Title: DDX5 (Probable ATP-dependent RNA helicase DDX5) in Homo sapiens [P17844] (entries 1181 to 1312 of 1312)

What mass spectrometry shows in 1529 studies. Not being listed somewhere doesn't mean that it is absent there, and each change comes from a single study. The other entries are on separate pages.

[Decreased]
day 17 of differentiation vs day 0 iPSCs — human Ff-I01 iPSCs differentiated into hepatocyte-like cells in 2D culture — 2-fold (n=2)
day 21 of differentiation vs day 0 iPSCs — human Ff-I01 iPSCs differentiated into hepatocyte-like cells in 2D culture — 2.5-fold (n=3)
apical-out suspension culture vs Matrigel culture, both in differentiation medium for 6 days — human jejunal enteroids derived from adult stem cells — 2.1-fold (n=4)
heat shock (0 h recovery) vs mock shock — NP-40-soluble proteins of human K562 cells — 1.5-fold (n=3)
heat shock (1 h recovery) vs mock shock — NP-40-soluble proteins of human K562 cells — 1.5-fold (n=3)
heat shock (2 h recovery) vs mock shock — NP-40-soluble proteins of human K562 cells — 1.5-fold (n=3)
heat shock (3 h recovery) vs mock shock — NP-40-soluble proteins of human K562 cells — 1.6-fold (n=3)
ATP6V1E1 knockdown vs non-targeting control — lysosomes isolated by Lyso-IP from human K562 CRISPRi cells (total lysosomal extract) — 1.6-fold (n=3)
imatinib vs untreated in K562 — human K562 chronic myeloid leukemia cells and their imatinib-resistant derivative ImR — 1.4-fold (n=4)
10-fold excess cysteine vs complete medium (24 h) — human K562 cells — 1.6-fold (n=4)
differentiation day 1 (24 h) vs proliferating myoblasts (day -1) — immortalized human KM155C25 skeletal muscle satellite cells — 1.3-fold (n=3)
differentiation day 3 (72 h) vs proliferating myoblasts (day -1) — immortalized human KM155C25 skeletal muscle satellite cells — 1.3-fold (n=3)
differentiation day 4 (96 h) vs proliferating myoblasts (day -1) — immortalized human KM155C25 skeletal muscle satellite cells — 1.5-fold (n=3)
LNCaP prostate cancer cells vs benign RWPE-1 cells, both in MEM — human LNCaP prostate cancer cells vs human RWPE-1 benign prostate epithelial cells — 1.5-fold (n=3)
compound T (48 h) vs DMSO — human LNCaP cells — 1.8-fold (n=3)
day 15 of differentiation vs day 0, wild type — human LUHMES cells differentiated towards neurons in culture — 1.8-fold (n=3)
lung adenocarcinoma vs matched adjacent normal lung — surgically resected lung tissue from lung adenocarcinoma patients — 2.1-fold (n=22)
palbociclib (7 days) vs DMSO, in serum-containing medium — human MDA-MB-231 breast cancer cells — 2.4-fold (n=2)
palbociclib (7 days) vs DMSO, serum-free medium for the last 24 h — human MDA-MB-231 breast cancer cells — 1.9-fold (n=3)
actinomycin D (18 h) vs untreated — human MDA-MB-231 breast cancer cells — 2-fold (n=5)
formalin-fixed paraffin-embedded vs fresh frozen preservation — WHO grade I meningioma tumour tissue from patients — 1.6-fold (n=8)
doxycycline-induced EWSR1-FLI1 knockdown vs untreated — human MHH-ES-1 Ewing sarcoma cells with doxycycline-inducible EWSR1-FLI1 shRNA — 1.6-fold (n=3)
100 nM crenolanib vs DMSO control — human MOLM-14 acute myeloid leukemia cells — 1.6-fold (n=3)
crenolanib plus HPI-1 combination vs DMSO control — human MOLM-14 acute myeloid leukemia cells — 1.5-fold (n=3)
differentiation time point 10 vs time point 1 — human iPSC-derived patterned motor neurons — 1.8-fold (n=2)
IFN-γ (48 h) vs no IFN-γ, both with negative control siRNA — human NCI-H1944 lung adenocarcinoma cells — 1.4-fold (n=3)
IFN-γ (48 h) vs no IFN-γ, both with PTP4A1 siRNA — human NCI-H1944 lung adenocarcinoma cells — 1.5-fold (n=3)
day 59 duct-like organoids vs day 13 pancreatic progenitors — pancreatic cells differentiated in vitro from human embryonic stem cell line HUES8 — 1.4-fold (n=3)
5 uM brequinar (24 h) vs DMSO — human PaTu-8902 pancreatic cancer cells — 1.4-fold (n=3)
5 uM brequinar (7 days) vs DMSO — human PaTu-8902 pancreatic cancer cells — 1.4-fold (n=3)
5 uM brequinar (24 h) vs DMSO — human PaTu-8988T pancreatic cancer cells — 1.4-fold (n=3)
compound T (48 h) vs DMSO — human PC3 cells — 1.7-fold (n=3)
day 3 vs day 0 of neuronal induction, 2D culture — human ReNcell neural stem cells differentiated into neurons — 2-fold (n=2)
day 8 vs day 0 of neuronal induction, 2D culture — human ReNcell neural stem cells differentiated into neurons — 2.3-fold (n=2)
day 18 vs day 0 of neuronal induction, 2D culture — human ReNcell neural stem cells differentiated into neurons — 2.2-fold (n=2)
day 3 vs day 0 of neuronal induction, 3D culture — human ReNcell neural stem cells differentiated into neurons — 1.6-fold (n=2)
day 8 vs day 0 of neuronal induction, 3D culture — human ReNcell neural stem cells differentiated into neurons — 1.4-fold (n=2)
palbociclib 6 days vs 2 days — human RPE1 cells arrested in G1 with palbociclib — 1.4-fold (n=3)
enlarged cells vs contact-inhibited cells, both in palbociclib for 6 days — human RPE1 cells arrested in G1 with palbociclib — 1.4-fold (n=3)
6 h recovery vs no recovery after 1.75 mM formaldehyde, wild type — DNA-cross-linked proteins purified (PxP) from human RPE1 cells — 3.7-fold (n=3)
6 h recovery vs no recovery after 1.75 mM formaldehyde, CSB knockout — DNA-cross-linked proteins purified (PxP) from human RPE1 cells — 3.7-fold (n=3)
ST8Sia2 siRNA silencing vs transfection reagent alone, both infected with T. cruzi — human SH-SY5Y neuroblastoma cells infected with Trypanosoma cruzi — 1.5-fold (n=3)
retinoic acid then retinoic acid plus TPA in 3% FBS for 6 days vs undifferentiated — human SH-SY5Y neuroblastoma cells — 1.5-fold (n=3)
differentiation for 10 days vs undifferentiated, wild type — human SH-SY5Y neuroblastoma cells — 1.9-fold (n=3)
hypoxia vs normoxia, both at pH 6.4 — human SW1222 colorectal cancer cells — 2.1-fold (n=3)
acidic pH 6.4 vs pH 7.4, both in hypoxia — human SW1222 colorectal cancer cells — 1.7-fold (n=3)
PMA-differentiated M0 macrophages vs undifferentiated THP-1 monocytes — PMA-differentiated human THP-1 macrophages vs human THP-1 cells — 1.7-fold (n=3)
DON vs untreated — human U1 promonocytic cells latently infected with HIV-1 — 1.3-fold (n=3)
DON plus prostratin vs untreated — human U1 promonocytic cells latently infected with HIV-1 — 1.4-fold (n=3)
aging vs control — human WI-38 fibroblast cells — 2.3-fold

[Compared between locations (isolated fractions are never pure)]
embryonal carcinoma cells vs foreskin fibroblasts — Homo sapiens — 2.3-fold higher (n=3)
late vs early endosomes, infected without amphotericin B — Homo sapiens A549 cells — 1.8-fold lower (n=3)
primary adipocytes vs stromal vascular fraction — Homo sapiens — 3.4-fold lower (n=7)
immune-enriched vs tumor-enriched cellular neighborhood — archival FFPE triple-negative breast cancer tissue, laser-microdissected cellular neighborhoods — 1.7-fold lower (n=4)
cancer-associated fibroblasts vs cancer cell lines — Homo sapiens — 1.9-fold lower (n=3)
nucleus vs cytosol, resting cells — Homo sapiens CD4+ T cells — 4.8-fold higher (n=3)
nucleus vs cytoplasm in mock-infected cells — Homo sapiens cultured cells — 34-fold higher (n=4)
exomeres vs extracellular vesicle pellet, 2D culture — conditioned medium of human DiFi colorectal cancer cells — 2.8-fold lower (n=3)
supermeres vs extracellular vesicle pellet, 2D culture — conditioned medium of human DiFi colorectal cancer cells — 3.8-fold lower (n=3)
exomeres vs extracellular vesicle pellet, 3D culture — conditioned medium of human DiFi colorectal cancer cells — quantified only in EV pellet 3D (n=3)
supermeres vs extracellular vesicle pellet, 3D culture — conditioned medium of human DiFi colorectal cancer cells — quantified only in EV pellet 3D (n=3)
embryonic stem cells vs foreskin fibroblasts — Homo sapiens — 2.1-fold higher (n=3)
FOXJ1-positive vs FOXJ1-negative epithelium — laser-microdissected epithelial cells from human fallopian tube lesions and high-grade serous carcinoma — 1.7-fold higher (n=25)
fibroblasts vs embryonic stem cells — Homo sapiens — 1.5-fold lower (n=3)
fibroblasts vs iPSCs — Homo sapiens — 2.1-fold lower (n=3)
foreskin fibroblasts vs H9 embryonic stem cells — Homo sapiens — 1.9-fold lower (n=3)
foreskin fibroblasts vs HS980 embryonic stem cells — Homo sapiens — 2-fold lower (n=3)
nuclear vs cytoplasmic fraction, mock-infected — Homo sapiens foreskin fibroblasts — 9.4-fold higher (n=3)
HBMEC/ciB vs hCMEC/D3 plasma membrane — Homo sapiens plasma membrane — 1.5-fold higher (n=3)
plasma membrane vs crude membrane in hCMEC/D3 cells — Homo sapiens hCMEC/D3 cells — 1.6-fold lower (n=3)
nuclear fraction vs cytoplasmic fraction — Homo sapiens HEK293F cells — 21-fold higher (n=4)
microsomes vs cell lysate — human HEK293T cells expressing cleavable epitope-tagged SEC61b — 1.6-fold lower (n=3)
hepatic stellate cells vs hepatocytes — Homo sapiens — 1.9-fold higher (n=3)
Huh-7 Lunet hepatoma cells vs HEK293 cells — Homo sapiens — 1.7-fold lower (n=4)
HUVECs vs iPSCs — Homo sapiens — 3.3-fold lower (n=3)
neurites vs somata, wild-type ZNF804A — Homo sapiens iPSC-derived cortical neurons — 2.8-fold lower (n=5)
100,000 g pellet vs 10,000 g pellet — extracellular vesicles from conditioned medium of human Jurkat cells — 1.5-fold lower (n=3)
KURAMOCHI vs NIHOVCAR3 cells — Homo sapiens — 3.2-fold lower (n=6)
KURAMOCHI vs CAOV3 cells — Homo sapiens — 1.6-fold lower (n=6)
CD44-negative GLAST-negative oligodendrocyte-like cells vs CD44-positive GLAST-positive astrocyte-like cells — sorted cells of the IDH1-mutant astrocytoma-derived line LGG275 after growth factor withdrawal — 1.9-fold higher (n=3)
liver sinusoidal endothelial cells vs hepatocytes — Homo sapiens — 2.7-fold higher (n=3)
low-density vs normal-density neutrophils, both from G-CSF-treated donors — Homo sapiens — 3.1-fold higher (n=6)
blood vessels vs alveoli — laser-microdissected formalin-fixed paraffin-embedded lung sections from people with idiopathic pulmonary fibrosis — 1.9-fold lower (n=3)
MoVes vs small EVs — extracellular vesicles from human MDA-MB-231 breast cancer cells — 4.4-fold lower (n=3)
nucleus vs whole cell input — human neural stem cells — 2.3-fold higher (n=4)
nucleus vs cytosol — human neural stem cells — 2.9-fold higher (n=4)
islets vs exocrine tissue, non-pregnant — Homo sapiens — 1.6-fold higher (n=6)
stroma vs tumor epithelium — Homo sapiens — 2-fold lower (n=15)
PC3 vs 22RV1 cells, both vehicle controls in full medium — Homo sapiens — 2.1-fold higher (n=2)
spinal cord vs cerebral cortex — formalin-fixed paraffin-embedded mid-gestation human fetal brain tissue (14-16 gestational weeks) — 1.7-fold lower (n=6)
small extracellular vesicles vs cell lysate — human SW480 colorectal cancer cells — 460-fold lower (n=3)
large extracellular vesicles vs cell lysate — human SW480 colorectal cancer cells — 410-fold lower (n=3)
small membrane-bound remnants vs cell lysate — human SW480 colorectal cancer cells — 28-fold lower (n=3)
small extracellular vesicles vs cell lysate — human SW620 colorectal cancer cells — 680-fold lower (n=3)
large extracellular vesicles vs cell lysate — human SW620 colorectal cancer cells — 300-fold lower (n=3)
small membrane-bound remnants vs cell lysate — human SW620 colorectal cancer cells — 16-fold lower (n=3)
whole adipose tissue vs stromal vascular fraction — Homo sapiens — 2.3-fold lower (n=7)

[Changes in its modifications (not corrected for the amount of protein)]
K197 acetylation (P17844): HDAC3 knockout with catalytically inactive HDAC3 vs wild type — human HAP1 cells — 1.5-fold higher (n=3)
K197 GlyGly(K) remnant of ubiquitin and ISG15 conjugation (P17844): ISG15 knockdown vs control — lipid droplets isolated from oleic acid-treated, Mycobacterium tuberculosis-infected human THP-1 macrophages — quantified only in Control (n=3)
K32 acetylation (P17844): KANSL2 knockout vs wild type — human JJN3 multiple myeloma cells — 1.5-fold higher (n=4)
K33 acetylation (P17844): KANSL2 knockout vs wild type — human JJN3 multiple myeloma cells — 1.4-fold higher (n=4)
K437 GlyGly(K) remnant of ubiquitin and ISG15 conjugation (P17844): ISG15 knockdown vs control — lipid droplets isolated from oleic acid-treated, Mycobacterium tuberculosis-infected human THP-1 macrophages — quantified only in Control (n=3)
K501 acetylation (P17844): MS-275 (3 µM, 24 h) vs untreated — human HAP1 cells — 1.5-fold lower (n=3)
K80 GlyGly(K) remnant of ubiquitin and ISG15 conjugation (P17844): ISG15 knockdown vs control — lipid droplets isolated from oleic acid-treated, Mycobacterium tuberculosis-infected human THP-1 macrophages — quantified only in Control (n=3)
S30 phosphorylation (P17844): 10 µM KBU2046 (4 h) vs vehicle — human PC3 prostate cancer cells — 1.5-fold higher (n=3)
S480 phosphorylation (P17844): Humanin (200 nM, 12 h) vs untreated — patient-derived glioblastoma stem-like cells grown in culture — 2-fold higher (n=3)
S480 phosphorylation (P17844): 10% serum (10 min) vs untreated — human ML-1 cells — 2-fold lower (n=4)
S480 phosphorylation (P17844): cisplatin for 24 h vs untreated, V5 control cells — human OVCAR5 ovarian cancer cells — 2.6-fold lower (n=4)
S480 phosphorylation (P17844): cisplatin for 24 h vs untreated, V5-CT45 cells — human OVCAR5 ovarian cancer cells — 3-fold lower (n=4)
S480 phosphorylation (P17844): USP7 inhibitor (2 h) vs untreated — human retinal pigment epithelial cells — 1.5-fold higher (n=3)
S480 phosphorylation (P17844): USP7 inhibitor (4 h) vs untreated — human retinal pigment epithelial cells — 1.9-fold higher (n=2)
S480 phosphorylation (P17844): okadaic acid vs untreated — human retinal pigment epithelial cells — 1.8-fold higher (n=3)
S480 phosphorylation (P17844): LB-100 (4 µM, 12 h) vs untreated — human SW-480 colorectal adenocarcinoma cells — 1.8-fold higher (n=4)
S498 phosphorylation (P17844): 30 min anti-IgM stimulation vs unstimulated, both with DMSO solvent — human BL-2 Burkitt lymphoma cells — 1.7-fold lower (n=2)
S498 phosphorylation (P17844): MRTX1257 (24 h) vs DMSO — human MIA PaCa-2 pancreatic cancer cells — 2.3-fold lower (n=4)
S498 phosphorylation (P17844): vvDD-IL2 vaccinia virus infection vs mock — human PANC-1 pancreatic carcinoma cells — 1.7-fold lower (n=4)
S498 phosphorylation (P17844): okadaic acid vs untreated — human retinal pigment epithelial cells — 6.1-fold higher (n=3)
S498 phosphorylation (P17844): MRTX1257 (24 h) vs DMSO — human SW837 colorectal cancer cells — 1.5-fold lower (n=4)
S498 phosphorylation (P17844): MRTX1257 (72 h) vs DMSO — human SW837 colorectal cancer cells — 1.7-fold lower (n=4)
S519 phosphorylation (P17844): USP7 inhibitor (2 h) vs untreated — human retinal pigment epithelial cells — 1.6-fold higher (n=3)
S519 phosphorylation (P17844): USP7 inhibitor (4 h) vs untreated — human retinal pigment epithelial cells — 2.6-fold higher (n=2)
S519 phosphorylation (P17844): okadaic acid vs untreated — human retinal pigment epithelial cells — 2.6-fold higher (n=3)
S520 phosphorylation (P17844): cisplatin for 24 h vs untreated, V5 control cells — human OVCAR5 ovarian cancer cells — 2.4-fold lower (n=4)
S520 phosphorylation (P17844): USP7 inhibitor (2 h) vs untreated — human retinal pigment epithelial cells — 1.8-fold higher (n=3)
S520 phosphorylation (P17844): USP7 inhibitor (4 h) vs untreated — human retinal pigment epithelial cells — 3.1-fold higher (n=2)
S520 phosphorylation (P17844): okadaic acid vs untreated — human retinal pigment epithelial cells — 12-fold higher (n=3)
S520 phosphorylation (P17844): DYRK1A(WT)-SFB overexpression vs parental — human RPE-1 retinal pigment epithelial cells — 2.2-fold lower (n=4)
S520 phosphorylation (P17844): kinase-dead DYRK1A(K188R)-SFB vs wild-type DYRK1A-SFB overexpression — human RPE-1 retinal pigment epithelial cells — 2.2-fold higher (n=4)
S520 phosphorylation (P17844): LB-100 (4 µM, 12 h) vs untreated — human SW-480 colorectal adenocarcinoma cells — 3.8-fold higher (n=4)
S6 phosphorylation (P17844): mavacamten vs DMSO control — human cardiac organoids derived from pluripotent stem cells in culture — quantified only in Mavacamten (n=4)
S6 phosphorylation (P17844): MRTX1257 (24 h) vs DMSO — human MIA PaCa-2 pancreatic cancer cells — 1.5-fold lower (n=4)
S6 phosphorylation (P17844): MRTX1257 (72 h) vs DMSO — human SW837 colorectal cancer cells — 1.5-fold lower (n=4)